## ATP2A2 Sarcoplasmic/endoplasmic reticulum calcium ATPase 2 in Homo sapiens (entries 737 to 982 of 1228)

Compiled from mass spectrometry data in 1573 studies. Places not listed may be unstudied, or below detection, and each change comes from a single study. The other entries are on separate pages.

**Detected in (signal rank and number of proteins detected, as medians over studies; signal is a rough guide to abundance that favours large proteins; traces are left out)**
HCA2 fibroblasts	#570 of 2000 (1 study)
SU-DIPGXIII cells	#660 of 2600 (1 study)
middle temporal gyrus	#730 of 3200 (1 study)
HPDE cells	#650 of 2500 (1 study)
synovial fibroblasts	#820 of 4100 (2 studies, 400 to 1200)
monocyte-derived mature dendritic cells (Homo sapiens with Human alphaherpesvirus 1)	#820 of 3900 (1 study)
peripheral blood leukocytes	#840 of 4100 (1 study)
HEK293T cells (Homo sapiens with Severe acute respiratory syndrome coronavirus 2)	#960 of 5200 (1 study)
chorionic villi	#450 of 1100 (2 studies, 310 to 590)
alveoli	#500 of 1400 (1 study)
endometrium	#850 of 4000 (1 study)
dental pulp stem cells	#890 of 4400 (1 study)
iPSC-derived skeletal muscle cells	#460 of 1200 (1 study)
breast	#700 of 2600 (5 studies, 340 to 810)
sperm	#790 of 3300 (8 studies, middle half 510 to 1000)
mature monocyte-derived dendritic cells (Homo sapiens with human herpesvirus 1)	#840 of 3800 (1 study)
HMEC-1 cells	#800 of 3300 (1 study)
H1975 cells	#760 of 3000 (1 study)
MOLM-13 cells	#980 of 4800 (4 studies, 480 to 1100)
CD4+CCR6+ T cells	#1000 of 5000 (1 study)
medulla oblongata	#780 of 2900 (1 study)
thrombus	#610 of 1800 (2 studies, 380 to 840)
JeKo-1 cells	#1100 of 5500 (1 study)
bone marrow	#910 of 3800 (2 studies, 580 to 1200)
iPSC-derived midbrain dopaminergic neurons	#1200 of 6800 (2 studies, 1100 to 1400)
red blood cells	#350 of 550 (1 study)
intervertebral disc	#550 of 1400 (1 study)
mature monocyte-derived dendritic cells	#920 of 3800 (1 study)
BT-474 cells	#1200 of 5800 (4 studies, 550 to 2500)
prostate	#760 of 2500 (4 studies, 470 to 1100)
blood neutrophils	#950 of 3900 (8 studies, middle half 720 to 1600)
Caki-2 cells	#460 of 910 (1 study)
mural thrombus	#650 of 1700 (1 study)
SaOS-2 cells	#1200 of 5400 (2 studies, 340 to 2000)
articular chondrocytes	#990 of 4000 (2 studies, 270 to 1700)
kidney organoids	#980 of 3800 (2 studies, 580 to 1400)
tear fluid	#870 of 3000 (3 studies, 520 to 940)
lymphoma cell lines	#1500 of 9100 (1 study)
MDA-MB-415 cells	#1000 of 4000 (1 study)
teratoma	#940 of 3400 (1 study)
BeWo b30 cells	#1000 of 4000 (1 study)
epiretinal membrane	#550 of 1200 (1 study)
induced regulatory T cells	#970 of 3500 (1 study)
small intestine epithelium	#490 of 890 (1 study)
blood plasma	#460 of 780 (2 studies, 280 to 650)
differentiated SH-SY5Y cells	#600 of 1300 (1 study)
Flp-In 293 cells	#1500 of 7700 (1 study)
cultured adipocytes	#1300 of 6000 (1 study)
triple-negative breast cancer cells	#800 of 2300 (1 study)
aortic valve	#1100 of 3800 (1 study)
ACH-3P cells	#870 of 2600 (1 study)
2-cell embryo	#1400 of 6100 (1 study)
cardiac fibroblasts	#990 of 3200 (2 studies, 350 to 1600)
olfactory bulb	#970 of 3000 (2 studies, 270 to 1700)
adipose-derived stem cells	#990 of 3100 (1 study)
Caki-1 cells	#740 of 1700 (2 studies, 710 to 770)
pelvis	#1300 of 5400 (1 study)
iPSC-derived neural stem cells (Homo sapiens with Zika virus)	#700 of 1500 (1 study)
RT-112 cells	#940 of 2600 (2 studies, 110 to 1800)
tear fluid and conjunctival cells	#620 of 1100 (1 study)
786-O cells	#760 of 1600 (1 study)
skull	#1300 of 4200 (2 studies, 1200 to 1300)
subcutaneous adipose tissue	#1100 of 3100 (4 studies, 480 to 2300)
bone marrow mesenchymal progenitor cells	#1200 of 3500 (1 study)
imBMEP-A cells	#1200 of 3500 (1 study)
RCC4 cells	#1600 of 6300 (1 study)
breast lobules	#610 of 900 (1 study)
saliva	#720 of 1200 (1 study)
germinal vesicle oocytes	#1600 of 6000 (1 study)
hippocampal graft (Homo sapiens with Mus musculus)	#1800 of 7600 (1 study)
stratum corneum	#1300 of 3500 (1 study)
colon cancer cells	#1700 of 6100 (1 study)
CD8+ T cell clones	#1100 of 2800 (1 study)
A431/CCKBR cells	#1300 of 3500 (1 study)
duodenum	#800 of 1300 (2 studies, 680 to 930)
vertebra	#1700 of 5700 (1 study)
choroid plexus organoids	#1800 of 6300 (1 study)
SupT1 cells	#1100 of 2300 (1 study)
OCI cells	#1200 of 2900 (1 study)
chronic lymphocytic leukemia cells	#1400 of 3600 (2 studies)
placenta	#960 of 1600 (1 study)
sputum	#1100 of 2200 (2 studies, 780 to 1500)
skull bone marrow	#1600 of 4300 (1 study)
iPSC-derived neural stem cells (Homo sapiens with Dengue virus)	#940 of 1500 (1 study)
iPSC-derived neural stem cells	#950 of 1500 (1 study)
naive B cells	#1400 of 3300 (2 studies, 600 to 2200)
trigeminal ganglion	#1200 of 2300 (1 study)
circulating osteoprogenitor cells	#1400 of 2900 (1 study)
epidermis of skin equivalent	#1600 of 3700 (1 study)
intestine	#1200 of 2400 (2 studies, 1000 to 1500)
B-ALL cells	#1100 of 1800 (1 study)
pelvis bone marrow	#1900 of 5500 (1 study)
gingival crevicular fluid (Homo sapiens with microbial community)	#1300 of 2500 (1 study)
rectal cancer	#1700 of 4000 (1 study)
melanoma tumor	#1400 of 2700 (1 study)
regulatory T cells	#1500 of 3100 (1 study)
HCT-15 cells	#2200 of 5900 (2 studies, 470 to 4000)
uterine fluid	#1400 of 2400 (1 study)
hematopoietic stem cells	#1800 of 3500 (1 study)
neutrophils	#1800 of 3200 (3 studies, 1400 to 3100)
memory T cells	#2500 of 5500 (1 study)
conventional CD4+ T cells	#1800 of 3000 (1 study)
vertebra bone marrow	#2600 of 5400 (1 study)
thymus	#2000 of 3100 (1 study)
CD3+ T cells	#2100 of 3100 (1 study)
naive T cells	#2800 of 5400 (1 study)
spleen	#2200 of 3200 (1 study)
mammary xenograft tumor (Homo sapiens with Mus musculus)	#4500 of 8100 (1 study)

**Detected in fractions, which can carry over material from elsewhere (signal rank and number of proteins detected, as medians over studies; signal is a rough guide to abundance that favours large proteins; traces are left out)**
metastatic melanoma tissue, extracellular vesicles	#20 of 6000 (1 study)
HEK293T cells, REEP5-positive ER membrane vesicles	#18 of 3700 (1 study)
SHEP21N cells, membranes	#18 of 3200 (1 study)
Ewing sarcoma xenograft tumors, plasma membrane (Homo sapiens with Mus musculus)	#17 of 1800 (1 study)
PC-3 cells, membranes	#30 of 4600 (1 study)
lung adenocarcinoma cell lines, membranes	#23 of 2200 (1 study)
HEK293T cells, SEC61b-positive ER membrane vesicles	#21 of 1700 (1 study)
Huh7 cells, cytoplasm	#50 of 5700 (1 study)
PNT2 cells, membranes	#37 of 3000 (1 study)
NB-EBC1 cells, plasma membrane	#48 of 5000 (1 study)
DOK cells, migrasomes	#33 of 2300 (1 study)
Caco-2 cells, membranes	#38 of 2600 (1 study)
fibroblasts, organelles	#67 of 6700 (1 study)
retinal pigment epithelium, mitochondria-enriched fraction	#55 of 4100 (1 study)
NCI-H358 tumoroids, extracellular matrix extract	#47 of 2500 (1 study)
HepG2 cells, mitochondria	#39 of 1700 (1 study)
fibroblasts, organelles (Homo sapiens with Murine respirovirus)	#78 of 6700 (1 study)
angular gyrus, sarkosyl-insoluble fraction	#83 of 7500 (1 study)
Kelly cells, plasma membrane	#56 of 3400 (1 study)
cerebral cortex, synaptoneurosomes	#73 of 5400 (1 study)
NGP cells, plasma membrane	#75 of 5500 (1 study)
SK-BR-3 cells, membranes	#54 of 2500 (1 study)
fetal cortex cerebroids, insoluble extracellular matrix fraction	#58 of 2500 (1 study)
rhabdomyosarcoma cells, membranes	#82 of 4500 (1 study)
SH-SY5Y cells, plasma membrane	#85 of 4600 (1 study)
trophectoderm stem cells, nanovesicles	#59 of 2100 (1 study)
neuroblastoma xenograft, plasma membrane	#90 of 4300 (1 study)
NCI-H358 cells in decellularized lung scaffold, extracellular matrix extract (Homo sapiens with Rattus norvegicus)	#82 of 3000 (1 study)
SK-N-BE(2)-C cells, plasma membrane	#110 of 4900 (1 study)
adipocytes, mitochondria	#69 of 2000 (1 study)
K562 cells, lysosomes	#96 of 3700 (1 study)
A549 cells, early endosomes (Homo sapiens with Influenza A virus)	#140 of 7400 (1 study)
IMR-5 cells, plasma membrane	#110 of 4500 (1 study)
plasma cells, cell surface	#98 of 3500 (1 study)
skeletal muscle, mitochondria-enriched fraction	#55 of 1100 (1 study)
fibroblasts, nucleus	#140 of 6600 (1 study)
RPE1 cells, chromatin	#120 of 4600 (1 study)
HEK293T cells, microsomes	#140 of 6400 (1 study)
K562 cells, lysosomal insoluble fraction	#110 of 3600 (1 study)
MDA-MB-231 cells, membranes	#120 of 4300 (1 study)
angular gyrus, Sarkosyl-soluble fraction	#120 of 4000 (1 study)
K562 cells, mitochondria	#100 of 3100 (1 study)
HEK293T cells, gel filtration complex fractions	#73 of 1500 (1 study)
myeloma cell lines, cell surface	#55 of 850 (1 study)
SK-N-AS cells, plasma membrane	#130 of 4400 (1 study)
HEK293 cells, mitochondria	#100 of 2900 (7 studies, 44 to 500)
fibroblasts, nucleus (Homo sapiens with Murine respirovirus)	#160 of 6600 (1 study)
cerebral cortex, microvessels	#150 of 6100 (1 study)
iPSC-derived cortical neurons, insoluble fraction	#110 of 3200 (1 study)
A549 cells, late endosomes (Homo sapiens with Influenza A virus)	#180 of 7200 (1 study)
N/TERT keratinocytes, cell surface	#120 of 2800 (1 study)
HCT116 cells, membranes	#120 of 3100 (2 studies, 86 to 160)
K562 cells, mitochondria insoluble fraction	#120 of 2700 (1 study)
gastric mucus, mucus	#74 of 970 (1 study)
HEK293T cells, extracellular vesicles	#140 of 3400 (2 studies)
glomerulus, cellular fraction	#120 of 2300 (1 study)
glioblastoma cells, mitochondria-associated membranes	#210 of 7500 (1 study)
liver, microsomes	#150 of 3800 (1 study)
fibroblasts, mitochondria	#120 of 2300 (1 study)
myoblasts, membranes	#140 of 3000 (1 study)
HCT116 cells, cytoplasm	#140 of 2700 (1 study)
HEK293 cells, exported nanoparticle-condensate complexes	#130 of 2500 (1 study)
HCT116 cells, mitochondria	#140 of 2700 (1 study)
HEK293F cells, microsomes	#160 of 3500 (1 study)
RPMI 8226 cells, cell surface	#150 of 2900 (2 studies, 130 to 160)
HCT116 cells, nucleus	#180 of 4100 (2 studies, 160 to 200)
kidney tubulointerstitium, cellular fraction	#130 of 2000 (1 study)
IMR-90 cells, insoluble fraction	#240 of 7300 (1 study)
NBL-S cells, plasma membrane	#200 of 4800 (1 study)
spinal cord, synaptoneurosomes	#220 of 5500 (1 study)
HF-TERT fibroblasts, cell surface (Homo sapiens with human cytomegalovirus)	#120 of 1700 (1 study)
SH-SY5Y cells, mitochondria	#160 of 3000 (1 study)
parietal cortex, extracellular matrix	#75 of 590 (1 study)
NLF cells, plasma membrane	#200 of 4300 (1 study)
fibroblasts, mitochondria-enriched membranes	#170 of 3100 (1 study)
brain microvessels, microvessels	#130 of 1600 (1 study)
induced pluripotent stem cells, mitochondria-enriched membranes	#180 of 3300 (1 study)
iPSC-derived cardiac fibroblast matrix, decellularized extracellular matrix	#250 of 5700 (1 study)
HEK293 cells, soluble fraction	#230 of 4300 (1 study)
LAPC-4 cells, extracellular vesicles	#260 of 5600 (1 study)
THP-1 macrophages, lipid droplets	#140 of 1600 (1 study)
L363 cells, cell surface	#200 of 3000 (1 study)
16HBE14o- cells, microvesicles	#230 of 3800 (1 study)
white matter, extracellular vesicles	#220 of 3500 (1 study)
monocyte-derived macrophages, cell surface	#110 of 890 (1 study)
HEK293T cells, lysosomes	#200 of 2700 (1 study)
PANC-1 cells, cell surface	#150 of 1400 (1 study)
HEK293T cells, FUS droplets	#190 of 2400 (1 study)
kidney organoids, cellular fraction	#260 of 4100 (1 study)
ARPE-19 cells, late endosomes	#200 of 2400 (1 study)
HIPEC cells, extracellular vesicles (Homo sapiens with Human betaherpesvirus 5)	#200 of 2300 (1 study)
pancreatic cancer cell lines, nucleus	#220 of 2800 (1 study)
MRC-5 cells, membranes	#180 of 1800 (2 studies, 96 to 260)
adipocytes, extracellular vesicles	#130 of 920 (1 study)
HEK293T cells, mitochondria	#220 of 2800 (2 studies, 160 to 290)
carotid atherosclerotic plaque, extracellular vesicles	#140 of 1100 (1 study)
placenta, extracellular matrix	#150 of 1100 (1 study)
breast, extracellular matrix	#110 of 540 (1 study)
HAP1 cells, mitochondria	#240 of 2700 (1 study)
EBV B lymphoblastoid cells, cell surface	#240 of 2700 (1 study)
B-ALL cell lines, cell surface	#130 of 750 (1 study)
virions (Zaire ebolavirus with Homo sapiens)	#270 of 3300 (1 study)
AMO-1 cells, cell surface	#240 of 2600 (3 studies, 170 to 360)
HEK293 cells, polysome fractions 9-10	#250 of 2900 (1 study)
RS4;11 cells, cell surface	#250 of 2600 (1 study)
prefrontal cortex, large extracellular vesicles	#160 of 1100 (1 study)
prefrontal cortex, small extracellular vesicles	#110 of 510 (1 study)
engineered vascular tissue, ECM-enriched extract (guanidine)	#430 of 7800 (1 study)
SUM159PT cells, lipid droplets	#120 of 620 (1 study)
pancreatic cancer cell lines, culture medium	#210 of 1800 (1 study)
brain, extracellular matrix	#180 of 1200 (1 study)
MRC-5 cells, extracellular vesicles	#150 of 860 (2 studies, 110 to 180)
brain, sarkosyl-insoluble fraction	#260 of 2500 (1 study)
hippocampus, extracellular matrix	#120 of 500 (1 study)
myeloma plasma cells, cell surface	#230 of 2000 (1 study)
umbilical vein endothelial cells, mitochondria	#280 of 2900 (1 study)
HIPEC cells, extracellular vesicles	#250 of 2200 (1 study)
KOPN-8 cells, cell surface	#240 of 2100 (1 study)
ARH-77 cells, cell surface	#260 of 2500 (1 study)
SH-SY5Y cells, extracellular neuromelanin-like granules	#230 of 1900 (1 study)
pancreatic cancer cell lines, cell surface	#320 of 3600 (1 study)
middle frontal gyrus, membranes	#220 of 1700 (1 study)
virions (Human betaherpesvirus 5 with Homo sapiens)	#260 of 2300 (2 studies, 180 to 330)
BV-173 cells, cell surface	#270 of 2500 (1 study)
K562 cells, mitochondria soluble fraction	#260 of 2200 (1 study)
frontal cortex, extracellular matrix	#170 of 900 (1 study)
HUVEC, extracellular matrix deposit	#230 of 1700 (1 study)
engineered vascular tissue, soluble extract	#510 of 8100 (1 study)
T128 cells, cell surface	#300 of 2800 (1 study)
cerebellum, extracellular matrix	#120 of 390 (1 study)
HaCaT cells, cell surface	#200 of 1100 (1 study)
platelets, secretome	#260 of 1900 (1 study)
NCCIT cells, membranes	#350 of 3400 (1 study)
HT-1197 cells, amyloid fraction	#230 of 1500 (1 study)
brain white matter, myelin	#410 of 4600 (1 study)
fetal cortex cerebroids, soluble ECM fraction	#320 of 2800 (1 study)
T47D cells, mitochondria	#280 of 2100 (1 study)
MCF7 cells, membrane and organelle fraction	#260 of 1800 (1 study)